LPIN3 (Phosphatidate phosphatase LPIN3) in Homo sapiens

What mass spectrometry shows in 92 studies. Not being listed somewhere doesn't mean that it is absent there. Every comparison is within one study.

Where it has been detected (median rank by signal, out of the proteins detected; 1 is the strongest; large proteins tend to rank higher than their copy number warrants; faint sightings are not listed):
renal proximal tubular epithelial cells (Homo sapiens with BK polyomavirus) [#2600 of 7500 (1 study)]
renal proximal tubular epithelial cells [#2700 of 7500 (1 study)]
2-cell embryo [#2600 of 6100 (1 study)]
HaCaT cells (Homo sapiens with Human alphaherpesvirus 1) [#3000 of 6600 (1 study)]
pancreatic cancer cells [#3200 of 7000 (2 studies, 1800 to 4700)]
urothelial cells (Homo sapiens with BK polyomavirus) [#3400 of 7500 (1 study)]
urothelial cells [#3400 of 7500 (1 study)]
PANC-1 cells [#3400 of 7100 (2 studies, 2300 to 4400)]
cultured breast cell line [#3400 of 6900 (1 study)]
A-498 cells [#3500 of 7400 (1 study)]
MCF-7 cells [#3600 of 7600 (12 studies, middle half 3300 to 4100)]
bronchial epithelial cells [#3100 of 5500 (1 study)]
LS180 cells [#4400 of 11000 (1 study)]
liver spheroids [#3400 of 5900 (1 study)]
bronchial epithelial cells (Homo sapiens with Severe acute respiratory syndrome-related coronavirus) [#3200 of 5400 (1 study)]
LS1034 cells [#3900 of 7900 (1 study)]
SCaBER cells [#3300 of 5400 (1 study)]
articular chondrocytes [#3900 of 7200 (1 study)]
bronchial epithelial cells (Homo sapiens with Severe acute respiratory syndrome coronavirus 2) [#3300 of 5400 (1 study)]
T24 cells [#4100 of 7700 (2 studies, 2300 to 5800)]
Caco-2 cells [#3700 of 6300 (2 studies, 2400 to 5000)]
JJN-3 cells [#4300 of 8400 (1 study)]
skin organoid epidermis [#3900 of 7100 (1 study)]
A2780 cells [#4000 of 7300 (1 study)]
jejunal enterocytes [#3700 of 6200 (1 study)]
HMC3 cells [#4200 of 8200 (1 study)]
K562 cells [#4200 of 7700 (2 studies, 3800 to 4600)]
germinal vesicle oocytes [#3700 of 6000 (1 study)]
heart left ventricle [#4000 of 6800 (2 studies, 3500 to 4400)]
dermal fibroblasts [#4100 of 7100 (2 studies, 3600 to 4600)]
RKO cells [#3800 of 5900 (1 study)]
Hs 578T cells [#3800 of 5500 (1 study)]
T47D cells [#4200 of 6900 (1 study)]
SUM159PT cells [#4200 of 6400 (1 study)]
colorectal cancer organoids [#4200 of 6400 (1 study)]
jejunal mucosa [#4200 of 6400 (1 study)]
PC-3 cells [#4600 of 7600 (3 studies, 4400 to 4900)]
ovarian clear cell carcinoma cells [#4200 of 6100 (1 study)]
RCC4 cells [#4300 of 6300 (1 study)]
SW1990 cells [#4500 of 7000 (1 study)]
HEK293 cells [#4800 of 7900 (4 studies, 4000 to 7300)]
A431 cells [#4800 of 7900 (1 study)]
synovial membrane [#4500 of 7000 (1 study)]
MEL202 R625G-DEG cells [#4900 of 7900 (1 study)]
22Rv1 cells [#4700 of 7300 (1 study)]
A549 cells [#4800 of 7500 (4 studies, 3700 to 5600)]
BT-549 cells [#4700 of 7000 (1 study)]
HFFF2 cells [#4600 of 6700 (1 study)]
MDA-MB-231 cells [#5500 of 9300 (3 studies, 4600 to 5500)]
NCI-H660 cells [#5600 of 9500 (1 study)]
NCI-H929 cells [#5300 of 8500 (1 study)]
kidney tubular epithelial cells [#5600 of 9200 (1 study)]
pancreatic neuroendocrine neoplasm [#4900 of 7000 (1 study)]
Caco-2 cells (Homo sapiens with Severe acute respiratory syndrome coronavirus 2) [#5000 of 7400 (1 study)]
HaCaT cells [#5400 of 8400 (3 studies, 3100 to 6400)]
NCI-H1975 cells [#5300 of 7900 (1 study)]
KYSE-270 cells [#5400 of 8300 (1 study)]
NCI-H2030 cells [#5400 of 7900 (1 study)]
LNCaP cells [#5700 of 8800 (1 study)]
head and neck squamous cell carcinoma tumor [#5800 of 9200 (1 study)]
MCF10A cells [#5600 of 8400 (2 studies, 4900 to 6300)]
SW1463 cells [#5900 of 8600 (1 study)]
U2OS cells [#6100 of 9300 (2 studies, 5400 to 6800)]
prostate cancer cells [#6500 of 9600 (1 study)]

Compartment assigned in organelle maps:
cytosol (UniProt gives nucleus) [HEK293 cells, SGBS adipocytes, SGBS preadipocytes]
cytosol, including cytoskeleton (UniProt gives nucleus) [MCF7 cells]

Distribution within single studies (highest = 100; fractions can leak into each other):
kidney cancer cell lines 100, pleura cancer cell lines 95, breast cancer cell lines 64, thyroid cancer cells 62, down to haematopoietic and lymphoid cancer cell lines 30
LCC2 cells 100, MCF7 cells 94, HCC1569 cells 79, SK-BR-3 cells 53, down to HCC1187 cells 37
MDA-MB-157 cells 100, MCF7 cells 81, HCC38 cells 66, SUM149PT cells 65, down to HCC1419 cells 32
HCC1599 cells 100, HCC1937 cells 86, MDA-MB-231 cells 80, HCC2157 cells 71, down to SUM185PE cells 37
MCF7 cells 100, A431 cells 44, NCI-H1975 cells 32, NCI-H2030 cells 30, down to BLM cells 16
PANC-1 cells 100, SW1990 cells 24, MIA PaCa-2 cells 9, HPAC cells 7, down to Panc 10.05 cells 3

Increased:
adrenocortical tumour vs normal adrenal tissue — adrenal gland tissue from children — 1.6x (n=32)
TGS1 knockdown vs control shRNA — human acute myeloid leukaemia cells — 1.7x (n=3)
SARS-CoV-2 infection (24 h) vs mock — human Calu-3 cells — 1.4x (n=3)
differentiated cells vs stem cells — differentiated epithelial cells of human colon organoids grown in vitro vs stem cells of human colon organoids grown in vitro — 1.8x (n=3)
E326K GCase overexpression vs empty vector — human Flp-In T-REx HEK293 cells inducibly expressing V5-FLAG-tagged GCase or empty vector — 1.4x (n=2)
replicative senescent vs proliferative — NP-40-insoluble fraction of human IMR90 lung fibroblasts — 2.4x (n=4)
replicative senescent vs proliferative, both ATP-supplemented — NP-40-insoluble fraction of human IMR90 lung fibroblasts — 3x (n=4)
replicative senescent vs proliferative — NP-40-soluble fraction of human IMR90 lung fibroblasts — 2x (n=4)
replicative senescent vs proliferative, both ATP-supplemented — NP-40-soluble fraction of human IMR90 lung fibroblasts — 2.2x (n=4)
replicative senescent vs proliferative — total lysate of human IMR90 lung fibroblasts — 2.6x (n=4)
replicative senescent vs proliferative cells — human IMR90 lung fibroblasts — 3.1x (n=4)
replicative senescence vs proliferative cells — human IMR90 lung fibroblasts — 2.2x (n=4)
replicative senescence vs proliferative — human IMR90 lung fibroblasts — 2.4x (n=4)
replicative senescence vs proliferative, both treated with 8 uM Bortezomib for 4 h — human IMR90 lung fibroblasts — 2.7x (n=4)
day 1 vs day 0 of neuronal differentiation — H9 human embryonic stem cells differentiating into induced neurons by NGN2 induction — 1.7x (n=2)
day 2 vs day 0 of neuronal differentiation — H9 human embryonic stem cells differentiating into induced neurons by NGN2 induction — 2.2x (n=2)
day 4 vs day 0 of neuronal differentiation — H9 human embryonic stem cells differentiating into induced neurons by NGN2 induction — 2.6x (n=2)
day 6 vs day 0 of neuronal differentiation — H9 human embryonic stem cells differentiating into induced neurons by NGN2 induction — 2.7x (n=2); this study has 3 more such comparisons
day 17 of differentiation vs day 0 — human induced pluripotent stem cells differentiated into keratinocytes in culture — 1.7x (n=5)
passage 0 vs day 17 of differentiation — human induced pluripotent stem cells differentiated into keratinocytes in culture — 1.8x (n=5)
basal-out suspension culture vs Matrigel culture, both in differentiation medium for 6 days — human jejunal enteroids derived from adult stem cells — 8.4x (n=4)
apical-out suspension culture vs Matrigel culture, both in differentiation medium for 6 days — human jejunal enteroids derived from adult stem cells — 19x (n=4)
long-term estrogen-deprived (LTED) vs parental, both serum-starved and unstimulated — human MCF7 breast cancer cells — 1.7x (n=3)
long-term estrogen-deprived (LTED) cells in their own estrogen-free medium vs parental cells in normal medium — human MCF7 breast cancer cells — 1.8x (n=3)
long-term estrogen deprivation vs parental regular medium — human MCF7 breast cancer cells — 1.8x (n=3)
hydroxychloroquine vs water control — human MIA PaCa-2 pancreatic cancer cells — quantified only in HCQ (n=3)
hypoxia vs normoxia, both at pH 7.4 — human SW1222 colorectal cancer cells — 1.7x (n=3)

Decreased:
22Rv1 prostate cancer cells vs benign RWPE-1 cells, both in MEM — human 22Rv1 prostate cancer cells vs human RWPE-1 benign prostate epithelial cells — 1.8x (n=3)
chronic heat stress 39 °C for 1 day vs 37 °C, wild type — human HEK293T cells — 1.8x (n=3)
NDUFA8 knockout vs wild type — human HEK293T cells — 1.9x (n=3)
PNPLA3-I148M vs wild-type PNPLA3 — human Hep3B hepatoma cells with endogenous PNPLA3 (HiBiT-tagged) — 1.6x (n=8)
DMAG-17 (3 days) vs untreated — proliferative early-passage human IMR90 lung fibroblasts — 1.5x (n=3)
iPSC 201B7 vs parental dermal fibroblasts — human induced pluripotent stem cells 201B7 vs human dermal fibroblasts HDF1388 in culture — quantified only in Fibroblasts (n=3)
LNCaP prostate cancer cells vs benign RWPE-1 cells, both in MEM — human LNCaP prostate cancer cells vs human RWPE-1 benign prostate epithelial cells — 2.3x (n=3)
day 59 duct-like organoids vs day 13 pancreatic progenitors — pancreatic cells differentiated in vitro from human embryonic stem cell line HUES8 — 1.6x (n=3)
10 µM TCBPA vs DMSO (4 days) — in vitro differentiated human SGBS adipocytes — 1.6x (n=4)
10 µM TBBPA vs DMSO (8 days) — in vitro differentiated human SGBS adipocytes — 1.9x (n=4)
10 µM TCBPA vs DMSO (8 days) — in vitro differentiated human SGBS adipocytes — 1.8x (n=4)

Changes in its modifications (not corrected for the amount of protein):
S224 phosphorylation (Q9BQK8): MRTX1257 (72 h) vs DMSO — human SW837 colorectal cancer cells — 1.7x higher (n=4)
S411 phosphorylation (Q9BQK8): MRTX1257 (24 h) vs DMSO — human NCI-H358 lung cancer cells — 1.4x lower (n=4)
S411 phosphorylation (Q9BQK8): 10% serum (10 min) vs untreated — human HaCaT cells — 4.2x higher (n=4)
S411 phosphorylation (Q9BQK8): long-term oestrogen deprivation (LTED) vs estradiol-supplemented wild type — human MCF7 breast cancer cells — 3.2x higher (n=3)
S411 phosphorylation (Q9BQK8): vvDD-IL2 vaccinia virus infection vs mock — human PANC-1 pancreatic carcinoma cells — 1.6x lower (n=4)